# Mus musculus Clcc1 – Chloride channel CLIC-like protein 1

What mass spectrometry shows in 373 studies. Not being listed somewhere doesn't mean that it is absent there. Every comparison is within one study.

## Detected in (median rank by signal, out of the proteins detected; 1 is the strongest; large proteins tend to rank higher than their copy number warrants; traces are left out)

- trachea	rank 610 of 1300 (1 study)
- MH22a cells	rank 1400 of 6300 (1 study)
- J774A.1 cells	rank 1500 of 5900 (1 study)
- hepatocytes	rank 1700 of 6600 (3 studies, 1500 to 2000)
- N9 microglia	rank 1600 of 6300 (1 study)
- KPK cells	rank 1200 of 3700 (1 study)
- colon epithelium (Mus musculus with Citrobacter rodentium)	rank 1700 of 6300 (1 study)
- KP-1 cells	rank 1300 of 3600 (1 study)
- MutuDC cells	rank 1800 of 6400 (1 study)
- MII oocytes	rank 1600 of 5200 (3 studies, 1500 to 1800)
- late 1-cell embryo	rank 1700 of 5200 (2 studies, 1300 to 2000)
- late 2-cell embryo	rank 1700 of 5200 (2 studies, 1500 to 1900)
- cortical astrocytes	rank 2000 of 6500 (1 study)
- kidney tubules	rank 2000 of 6100 (2 studies, 1800 to 2200)
- NSC-34 cells	rank 2000 of 6300 (1 study)
- aorta	rank 1700 of 4600 (2 studies, 890 to 2600)
- peritoneal mast cells	rank 1800 of 4700 (1 study)
- macrophages	rank 1900 of 5500 (2 studies, 1700 to 2100)
- B16-F10 cells	rank 2300 of 7400 (1 study)
- immortalized macrophages	rank 1900 of 4900 (1 study)
- full-grown oocytes	rank 1500 of 3200 (2 studies, 1300 to 1700)
- cecal submucosal edema	rank 1200 of 2100 (1 study)
- GT1-7 cells	rank 1700 of 3700 (1 study)
- colon epithelial cells	rank 2200 of 5800 (4 studies, 1300 to 2800)
- liver-recruited macrophages	rank 1900 of 4600 (1 study)
- spinal cord macrophages	rank 2600 of 8400 (1 study)
- kidney glomerulus	rank 2700 of 8800 (1 study)
- forebrain	rank 2500 of 7600 (1 study)
- neural retina	rank 2100 of 5300 (1 study)
- cultured microglia	rank 2400 of 7000 (1 study)
- brain endothelial cells	rank 1900 of 4300 (5 studies, 1600 to 4600)
- microglia	rank 2300 of 6100 (8 studies, middle half 2200 to 2700)
- splenic red pulp macrophages	rank 2400 of 6400 (1 study)
- immortalized bone marrow-derived macrophages	rank 2300 of 5700 (2 studies, 2100 to 2500)
- bone marrow inflammatory monocytes	rank 2500 of 6700 (1 study)
- quadriceps muscle	rank 2100 of 4700 (2 studies, 760 to 3400)
- BV-2 cells	rank 2700 of 8100 (1 study)
- MIN6 cells	rank 2300 of 5600 (2 studies, 1700 to 2900)
- 1-cell embryo	rank 1500 of 2500 (1 study)
- peritoneal exudate cells	rank 2200 of 4700 (1 study)
- spermatogonia	rank 2700 of 7300 (1 study)
- bone marrow-derived macrophages	rank 2500 of 6200 (8 studies, middle half 2400 to 2800)
- RAW264.7 cells	rank 2300 of 5300 (3 studies, 1900 to 3100)
- liver sinusoidal endothelial cells	rank 2500 of 6500 (1 study)
- mast cells	rank 2600 of 6600 (1 study)
- preosteoclasts	rank 2400 of 5600 (1 study)
- cortex	rank 2700 of 6700 (1 study)
- peritoneal macrophages	rank 2700 of 6800 (1 study)
- intestinal epithelial cells	rank 2800 of 7300 (1 study)
- tendon	rank 2000 of 3600 (1 study)
- epididymal white adipose tissue	rank 2600 of 6200 (3 studies, 1400 to 2900)
- spinal cord neural stem cells	rank 2400 of 5400 (1 study)
- Neuro-2a cells	rank 2800 of 6900 (3 studies, 2200 to 4300)
- spermatocytes	rank 2800 of 7000 (1 study)
- superior mesenteric artery	rank 1700 of 2400 (1 study)
- leukemia stem cells	rank 2600 of 6100 (2 studies, 1700 to 3600)
- naive CD8+ T cells	rank 2300 of 4700 (2 studies, 1700 to 2900)
- bone marrow-derived dendritic cells	rank 1900 of 3200 (1 study)
- pancreatic cancer cells	rank 2900 of 7100 (1 study)
- embryo head	rank 2900 of 7400 (1 study)
- BMA3.1A7 cells	rank 2500 of 5500 (1 study)
- retina	rank 2800 of 6700 (4 studies, 2300 to 3500)
- liver	rank 2500 of 5200 (66 studies, middle half 2000 to 2800)
- oocytes and preimplantation embryos	rank 1800 of 2600 (1 study)
- liver endothelial cells	rank 2200 of 4100 (1 study)
- Paneth cells (Mus musculus with Salmonella enterica)	rank 2300 of 4600 (1 study)
- ovary	rank 2900 of 6900 (2 studies, 2300 to 3500)
- round spermatids	rank 2700 of 6100 (2 studies, 2200 to 3300)
- alveolar type 2 cells	rank 2100 of 3700 (1 study)
- oocytes	rank 2100 of 3600 (4 studies, 1100 to 3300)
- glomerulus	rank 2800 of 6100 (3 studies, 2500 to 4500)
- AML cells	rank 2600 of 5600 (1 study)
- pancreatic islets	rank 3100 of 7200 (4 studies, 2300 to 3500)
- Paneth cells	rank 2400 of 4600 (1 study)
- embryonic fibroblasts	rank 3000 of 6500 (15 studies, middle half 2600 to 3100)
- Pfa1 embryonic fibroblasts	rank 1900 of 2800 (1 study)
- heart left ventricle	rank 2600 of 5100 (2 studies, 2600 to 2700)
- small intestine epithelium	rank 2600 of 4900 (1 study)
- cardiomyocytes	rank 2800 of 5800 (2 studies, 2800 to 2900)
- thoracic aorta	rank 3300 of 7900 (1 study)
- C2C12 cells	rank 3200 of 7200 (1 study)
- diaphragm	rank 3000 of 6100 (1 study)
- hematopoietic progenitor cells	rank 3100 of 6600 (1 study)
- astrocytes	rank 3200 of 6800 (2 studies, 2400 to 3900)
- Hoxb8-derived macrophages	rank 2500 of 4300 (1 study)
- pericytes	rank 2700 of 5000 (1 study)
- skeletal muscle	rank 2900 of 5600 (2 studies, 2200 to 3600)
- mini-oocytes	rank 3000 of 6000 (1 study)
- hepatoma cells	rank 3600 of 8600 (1 study)
- glomeruli	rank 3800 of 9700 (1 study)
- kidney	rank 3000 of 5800 (16 studies, middle half 2800 to 3600)
- lung	rank 3200 of 6600 (11 studies, middle half 3000 to 3700)
- primary myoblasts	rank 2500 of 4100 (1 study)
- glomerular endothelial cells	rank 2500 of 4000 (1 study)
- colon (Mus musculus with Citrobacter rodentium)	rank 2700 of 4700 (1 study)
- pancreatic epithelial cells	rank 2900 of 5400 (1 study)
- CLU177 cells	rank 2600 of 4100 (1 study)
- heart	rank 2800 of 4800 (12 studies, middle half 2400 to 3100)
- B cells	rank 3300 of 6800 (2 studies)
- cerebellum	rank 3400 of 7000 (2 studies, 2700 to 4000)
- naive CD4+ T cells	rank 2500 of 3800 (1 study)
- IMG microglial cells	rank 3600 of 7700 (2 studies, 2600 to 4500)
- intestinal organoids	rank 2700 of 4600 (1 study)
- podocytes	rank 3000 of 5500 (2 studies, 2200 to 3700)
- fibroblasts	rank 3600 of 7900 (1 study)
- B16 cells	rank 3000 of 5600 (1 study)
- bone marrow monocytes	rank 2600 of 4100 (1 study)
- jejunum	rank 3500 of 7600 (2 studies, 2500 to 4600)
- Ba/F3 cells	rank 3000 of 5300 (2 studies, 2700 to 3300)
- E0771 cells	rank 3100 of 6000 (1 study)
- lymph node T cells	rank 3400 of 7000 (1 study)
- NIH-3T3 cells	rank 3100 of 5700 (3 studies, 2400 to 4000)
- testis	rank 3500 of 7200 (5 studies, 2800 to 4400)
- cytotoxic T cells	rank 3400 of 6700 (4 studies, 3000 to 4000)
- morula	rank 2700 of 4300 (2 studies, 2100 to 3300)
- spleen	rank 3600 of 7500 (9 studies, middle half 3100 to 3800)
- intestine	rank 3700 of 7800 (2 studies, 3500 to 3800)
- Hepa 1-6 cells	rank 3300 of 6100 (2 studies, 3100 to 3500)
- spleen B cells	rank 3200 of 5900 (2 studies, 3200 to 3300)
- natural killer cells	rank 2900 of 4600 (1 study)
- primary hepatocytes	rank 3000 of 4900 (2 studies, 2600 to 3300)
- left ventricle	rank 3000 of 4900 (3 studies, 2100 to 3100)
- activated CD4+ T cells	rank 2900 of 4800 (1 study)
- left atrium	rank 3100 of 5300 (2 studies)
- gonadal white adipocytes	rank 3700 of 7600 (1 study)
- gastruloids	rank 2800 of 4400 (1 study)
- blood progenitor cells	rank 3900 of 8300 (1 study)
- MEF cells	rank 3000 of 5100 (1 study)
- Hoxb8-derived neutrophils	rank 2700 of 3900 (1 study)
- lung adenocarcinoma cells	rank 3200 of 5500 (1 study)
- circle of Willis	rank 2700 of 4000 (1 study)
- muscle stem cells	rank 3300 of 5900 (2 studies, 1900 to 4600)
- right ventricle	rank 3000 of 4900 (3 studies, 3000 to 3400)
- cortical neurons	rank 3400 of 6000 (3 studies, 2500 to 3500)
- pancreas	rank 3700 of 7400 (2 studies, 3400 to 4100)
- ML-1 cells	rank 3600 of 7000 (1 study)
- embryonic cerebral cortex	rank 3200 of 5300 (1 study)
- Hoxb8 progenitor cells	rank 3100 of 4800 (1 study)
- right atrium	rank 3300 of 5500 (2 studies, 3300 to 3400)
- gastric epithelial cells	rank 3000 of 4400 (1 study)
- Th2 cells	rank 3800 of 7200 (2 studies, 2900 to 4700)
- small intestine	rank 3500 of 6000 (2 studies, 2600 to 4400)
- ileum	rank 3600 of 6100 (1 study)
- CD8+ T cells	rank 3700 of 6800 (9 studies, middle half 3500 to 4200)
- hippocampus	rank 4000 of 7700 (3 studies, 2600 to 4800)
- cancer-associated fibroblasts	rank 3400 of 5500 (1 study)
- pancreatic cancer organoids	rank 3300 of 5100 (1 study)
- marginal zone B cells	rank 3200 of 4900 (1 study)
- T cells	rank 3800 of 6800 (2 studies, 3500 to 4100)
- splenic marginal zone B cells	rank 3200 of 4900 (1 study)
- stomach	rank 4100 of 7700 (3 studies, 3900 to 4300)
- thalamus	rank 4300 of 8800 (1 study)
- thymus	rank 4100 of 7900 (2 studies, 3600 to 4700)
- activated B cells	rank 4100 of 7800 (2 studies, 3700 to 4500)
- lung fibroblasts	rank 3900 of 7100 (1 study)
- bEnd.3 cells	rank 3500 of 5600 (1 study)
- soleus muscle	rank 3200 of 4600 (2 studies, 2900 to 3400)
- tenocytes	rank 3700 of 6200 (1 study)
- CD4+ T cells	rank 4000 of 7200 (4 studies, 2700 to 4400)
- striatum	rank 4300 of 8300 (2 studies, 4200 to 4400)
- paw skin	rank 4000 of 6900 (2 studies, 3800 to 4100)
- spinal cord stem cell cultures	rank 3300 of 4900 (1 study)
- proximal colon	rank 3700 of 5900 (1 study)
- sciatic nerve	rank 4000 of 7100 (2 studies, 3700 to 4400)
- cerebral cortex	rank 4100 of 7200 (3 studies, 3900 to 4900)
- pelvis	rank 3800 of 6100 (1 study)
- cardiac outflow tract	rank 3800 of 6200 (1 study)
- colon	rank 4600 of 8800 (3 studies, 330 to 5100)
- γδT17 cells	rank 3800 of 6100 (1 study)
- hypothalamus	rank 4000 of 6700 (4 studies, 830 to 4100)
- distal colon	rank 3800 of 6000 (1 study)
- brain	rank 4200 of 7200 (14 studies, middle half 3900 to 4500)
- visceral adipose tissue	rank 4600 of 8700 (1 study)
- gonadal adipose tissue	rank 4000 of 6400 (1 study)
- subcutaneous adipose tissue	rank 4800 of 8700 (1 study)
- brown adipose tissue	rank 4000 of 6100 (3 studies, 3400 to 4800)
- large intestine	rank 4500 of 7300 (1 study)
- hippocampal neurons	rank 4600 of 7300 (2 studies, 4500 to 4600)
- forearm bone	rank 4300 of 6400 (1 study)
- bone marrow	rank 4700 of 7600 (2 studies, 4300 to 5100)
- femur	rank 4300 of 6200 (1 study)
- dorsal root ganglion	rank 4900 of 7900 (3 studies, 2600 to 5100)
- somites	rank 5000 of 7800 (1 study)
- anterior presomitic mesoderm	rank 5200 of 7800 (1 study)
- posterior presomitic mesoderm	rank 5300 of 7800 (1 study)
- primary neurons	rank 5900 of 9200 (1 study)

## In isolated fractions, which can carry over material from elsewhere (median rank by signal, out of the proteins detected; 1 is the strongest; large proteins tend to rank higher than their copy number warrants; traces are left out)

- lung, extracellular vesicles	rank 160 of 2600 (1 study)
- J774 macrophages, light membranes	rank 680 of 3100 (1 study)
- brain microvessels, microvascular fragments	rank 1600 of 9100 (1 study)
- bone marrow, membranes	rank 1600 of 8500 (1 study)
- mesothelial cells, membranes	rank 1500 of 6000 (1 study)
- liver, cytoplasm	rank 1800 of 6600 (1 study)
- liver, nuclear extract	rank 1900 of 6500 (1 study)

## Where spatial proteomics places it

- endoplasmic reticulum and golgi apparatus	E14TG2a cells
- endoplasmic reticulum	cortical neurons

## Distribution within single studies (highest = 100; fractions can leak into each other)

- liver 100, kidney 64, brain 38
- MII oocytes 100, late 2-cell embryo 92, 4-cell embryo 88, late 1-cell embryo 83, down to blastocyst 24
- liver 100, kidney 75, brain 55
- fractions of neural stem cells: whole 100, nucleus 90, cytosol 24
- fractions of 4T1 cells: motile vesicles 100, blebbisomes 57, 2800 g pellet 21, large extracellular vesicles 8, down to small extracellular vesicles 4

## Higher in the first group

- flow-sorted bone marrow neutrophils of adult mice | Candida albicans infection (5 days) vs PBS injection | 1.6x (n=3)
- EpCAM+ colonic epithelial cells sorted from distal colon of C57BL/6 mice | wild-type C. rodentium-attached cells (6 dpi) vs uninfected | 1.6x (n=3)
- EpCAM+ colonic epithelial cells sorted from distal colon of C57BL/6 mice | CRM12 C. rodentium-attached cells (6 dpi) vs uninfected | 1.8x (n=3)
- mouse embryonic stem cell-derived gastruloids | 72 h vs 0 h | 1.6x (n=3)
- mouse embryonic stem cell-derived gastruloids | 96 h vs 0 h | 2.5x (n=3)
- mouse embryonic stem cell-derived gastruloids | 120 h vs 0 h | 2.7x (n=3)
- whole lenses of postnatal day 30 C57BL/6J mice vs whole lenses of postnatal day 1 C57BL/6J mice | postnatal day 30 vs postnatal day 1, wild type | 1.9x (n=3)
- cytoplasmic fraction of livers from 3-month-old C57BL/6 mice | hepatocyte Atg7 knockout with p62 T352A vs control | 1.7x
- oocytes isolated from mouse ovaries | postnatal day 5 vs day 2 | 2.4x (n=6)
- oocytes isolated from mouse ovaries | postnatal day 15 vs day 10 | 1.7x (n=6)
- sorted male germ cells from mouse testis | zygotene vs leptotene spermatocytes | 2.5x (n=3)
- murine T cells | hypoxia vs normoxia, wild type | 1.7x (n=4)

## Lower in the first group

- mouse oocytes and preimplantation embryos | 8-cell embryo vs 4-cell embryo | 1.6x (n=3)
- blastocysts from C57BL/6J female x PWK/PhJ male mice, cultured in vitro from 8-cell embryos vs full-grown oocytes of C57BL/6J female mice | blastocyst vs full-grown oocyte | 5.4x (n=2)
- mouse embryonic fibroblasts and early iPSC colonies during reprogramming with Yamanaka factors | day 3 vs day 0 of reprogramming, CYLD-deficient | 2.3x (n=3)
- mini-gut organoids grown from mouse Lgr5+ intestinal stem cells in Matrigel | differentiated enterocyte-like state (Wnt inhibition with IWP-2) vs crypt-like state (Wnt stimulation with CHIR99021) | 1.6x (n=3)
- mini-gut organoids grown in Matrigel from mouse Lgr5+ intestinal stem cells | differentiated (Wnt inhibition, IWP-2) vs crypt-like (Wnt stimulation, CHIR99021) | 1.6x (n=3)
- kidney of adult mice | unilateral ureteral obstruction vs sham operation | 1.7x (n=5)
- liver of mice | liver-specific Lonp1 knockout vs wild type | 1.8x (n=3)
- SILAC heavy-labelled mouse MIN6 insulinoma cells | obese-mouse adipocyte EVs (ultracentrifugation) vs vehicle | 1.9x (n=4)
- oocyte-like cells (mini-oocytes) induced in culture from mouse embryonic stem cells vs fully grown oocytes collected from ovaries of mice | 4F mini-oocytes (day 21) vs in vivo fully grown oocytes | 2.8x (n=3)
- oocyte-like cells (mini-oocytes) induced in culture from mouse embryonic stem cells vs fully grown oocytes collected from ovaries of mice | 8F mini-oocytes (day 21) vs in vivo fully grown oocytes | 2.9x (n=3)
- mouse NIH/3T3 fibroblasts | cycloheximide vs control | 1.7x (n=4)
- phagosomes isolated from RAW264.7 mouse macrophages | IFN-γ activation vs resting | 2x (n=3)
- outer nuclear layer of retinas from 2.5-month-old mice | rod-specific Vhl knockout vs control | 1.8x (n=6)

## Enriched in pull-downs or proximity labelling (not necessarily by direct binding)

- streptavidin pull-downs of biotinylated proteins from cortex of adult mice with astrocyte-specific AAV expression | astrocyte TurboID pull-down vs tdTomato control pull-down, both PBS-injected | 2.5x (n=3)
- streptavidin pull-downs of V5-FZD4-BioID from mouse bEnd.3 brain endothelial cells vs streptavidin pull-downs of GFP-BioID from mouse bEnd.3 brain endothelial cells | FZD4-BioID pull-down vs GFP-BioID pull-down | 9.5x (n=2)
- TurboID streptavidin pull-downs from mouse embryonic fibroblast cells | TurboID pull-down vs general negative control | 2.5x (n=5)
- acyl-biotin exchange pull-downs from immortalized mouse bone marrow-derived macrophages | hydroxylamine-treated vs no-hydroxylamine control, untreated cells | quantified only in untreated HA+ (n=3)
- acyl-biotin exchange pull-downs from immortalized mouse bone marrow-derived macrophages | hydroxylamine-treated vs no-hydroxylamine control, LPS-stimulated cells | quantified only in LPS HA+ (n=3)

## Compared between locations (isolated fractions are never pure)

- extracellular vesicles from mouse 4T1 breast cancer cells | MoVes vs small EVs | 24x higher (n=3)
- extracellular vesicles from mouse 4T1 breast cancer cells | MoVes vs large EVs | 10x higher (n=3)
- Mus musculus | brain capillary fraction vs whole brain lysate | 2.5x higher (n=4)
- Mus musculus | isolated brain endothelial cells vs full brain tissue | 4x higher (n=4)
- FACS-sorted cells from mouse embryonic stem cell-derived gastruloids | BFP-positive vs reporter-negative cells | 1.8x lower (n=3)
- Mus musculus | kidney vs brain | 1.6x higher (n=2)
- Mus musculus | kidney vs brain | 1.3x higher (n=2)
- Mus musculus nuclear extract | kidney vs liver, ZT4 | 2x lower (n=3)
- Mus musculus nuclear extract | kidney vs liver, ZT7 | 1.8x lower (n=3)
- Mus musculus nuclear extract | kidney vs liver, ZT10 | 1.7x lower (n=3)
- Mus musculus | liver vs brain | 2.6x higher (n=2)
- Mus musculus | liver vs brain | 1.8x higher (n=2)
- Mus musculus | lung vs kidney | 1.5x lower (n=3)
- Mus musculus nuclear extract | lung vs liver, ZT10 | 1.7x lower (n=3)
- mouse neural stem cells | nucleus vs cytosol | 2.9x higher (n=4)
- Mus musculus | pDC vs cDC1 | 1.6x higher (n=4)

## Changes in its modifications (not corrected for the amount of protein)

- S429 phosphorylation (Q99LI2): 3T3-L1 adipocytes differentiated in culture from fibroblasts | insulin stimulation vs no insulin, both untreated | 13x higher (n=4)
- S429 phosphorylation (Q99LI2): cortex of 4-6 week-old mice | TrkC D240A;D242A knock-in vs wild type | 1.4x higher (n=4)
- S429 phosphorylation (Q99LI2): Erk1-knockout, Erk2-null mouse embryonic stem cells expressing analogue-sensitive Erk2 Q103A and inducible cRAF-ErT2 | 4OHT induction of cRAF-ErT2 (2 h) vs non-induced, both with DMSO | 3.1x higher (n=3)
- S429 phosphorylation (UID76981): mouse IB10 embryonic stem cells | 1 Gy X-rays vs unirradiated, 0.5 h after irradiation | 1.5x lower (n=6)
- S429 phosphorylation (UID76981): mouse IB10 embryonic stem cells | 0.1 Gy X-rays vs unirradiated, 24 h after irradiation | 1.8x higher (n=6)
- S429 phosphorylation (Q99LI2): hippocampus of adult male C57BL/6N mice | pilocarpine-induced status epilepticus vs mock treatment, both 24 h after, diazepam given to both | 1.6x higher (n=4)
- S429 and/or S433 phosphorylation (Q99LI2): mouse 3T3-L1 adipocytes differentiated in culture | insulin (100 nM, 10 min) vs no insulin, in control cells | 14x higher (n=6)
- S429 and/or S433 phosphorylation (Q99LI2): mouse 3T3-L1 adipocytes differentiated in culture | insulin (100 nM, 10 min) vs no insulin, in dexamethasone-treated cells | 15x higher (n=4)
- S429 and/or S433 phosphorylation (Q99LI2): mouse 3T3-L1 adipocytes differentiated in culture | insulin (100 nM, 10 min) vs no insulin, in TNF-treated cells | 6.3x higher (n=4)
- S429 and/or S433 phosphorylation (Q99LI2): mouse 3T3-L1 adipocytes differentiated in culture | insulin (100 nM, 10 min) vs no insulin, in MPQ-treated cells | 14x higher (n=4); this study has 4 more such comparisons
- S429 and/or S433 phosphorylation (Q99LI2): mouse Ba/F3 pro-B cells expressing JAK2 | JAK2 V617F vs wild-type JAK2, both untreated | 4.4x higher (n=4)
- S429 and/or S433 phosphorylation (Q99LI2): mouse Ba/F3 pro-B cells expressing JAK2 | EPO vs untreated, wild-type JAK2 | 11x higher (n=4)
- S429 and/or S433 phosphorylation (Q99LI2): mouse Ba/F3 pro-B cells expressing JAK2 | ruxolitinib and EPO vs EPO alone, wild-type JAK2 | 21x lower (n=4)
- S429 and/or S433 phosphorylation (Q99LI2): mouse Ba/F3 cells expressing FLT3-ITD with the insertion in the tyrosine kinase domain | quizartinib (24 h) vs untreated | 4.4x lower (n=4)
- S429 and/or S433 phosphorylation (Q99LI2): mouse embryonic stem cells (E14TG2a) differentiated towards epiblast-like cells | 1 h of epiblast-like cell induction vs untreated | 3.9x higher (n=4)
- S433 phosphorylation (Q99LI2): 3T3-L1 adipocytes differentiated in culture from fibroblasts | insulin stimulation vs no insulin, both untreated | 13x higher (n=4)
- S433 phosphorylation (Q99LI2): Erk1-knockout, Erk2-null mouse embryonic stem cells expressing analogue-sensitive Erk2 Q103A and inducible cRAF-ErT2 | 4OHT induction of cRAF-ErT2 (2 h) vs non-induced, both with DMSO | 4.3x higher (n=3)
- S433 phosphorylation (Q99LI2): Erk1-knockout, Erk2-null mouse embryonic stem cells expressing analogue-sensitive Erk2 Q103A and inducible cRAF-ErT2 | 1-NM-PP1 vs DMSO pretreatment, both with 4OHT induction | 2.8x lower (n=3)
- S433 phosphorylation (Q99LI2): left ventricle tissue of adult mice | enalapril and metoprolol vs saline, in sham-operated mice | 2.6x lower (n=6)
- S433 phosphorylation (Q99LI2): hippocampus of adult male C57BL/6N mice | pilocarpine-induced status epilepticus vs mock treatment, both 4 h after, diazepam given to both | 2x higher (n=4)
- S433 phosphorylation (Q99LI2): mouse NIH3T3 cell clones stably expressing human Erk1 | BVD-523 vs no inhibitor, Erk1 R84S, day 3 | 3.6x lower (n=3)
- S433 phosphorylation (Q99LI2): mouse NMuMG mammary epithelial cells stably expressing the indicated construct | Fgfr2 lacking exon 18 overexpression vs GFP | 1.8x higher (n=4)
- S433 phosphorylation (Q99LI2): mouse NMuMG mammary epithelial cells stably expressing the indicated construct | Fgfr2 lacking exon 18 vs full-length Fgfr2 | 2x higher (n=4)
- S433 phosphorylation (Q99LI2): isolated pancreatic islets of mice | norepinephrine (30 min) vs untreated | 1.3x lower (n=3)
- S58 phosphorylation (Q99LI2): liver of mice | long-acting glucagon analogue vs vehicle, chow diet | 2.2x higher (n=4)